# Danio rerio nefma, Neurofilament medium chain a [F1QCR7]

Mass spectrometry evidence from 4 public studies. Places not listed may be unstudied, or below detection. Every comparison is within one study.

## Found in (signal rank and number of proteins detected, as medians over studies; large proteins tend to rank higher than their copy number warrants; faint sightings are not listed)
* medulla oblongata  #14 of 580 (1 study)
* tectum and habenula  #24 of 720 (1 study)
* telencephalon  #380 of 700 (1 study)
* atrium  #1100 of 5300 (1 study)
* larval trunk  #1500 of 5700 (1 study)
* ventricle  #3000 of 5000 (1 study)

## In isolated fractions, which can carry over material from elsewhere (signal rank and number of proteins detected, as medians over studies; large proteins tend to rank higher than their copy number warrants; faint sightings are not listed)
* brain, myelin  #28 of 480 (1 study)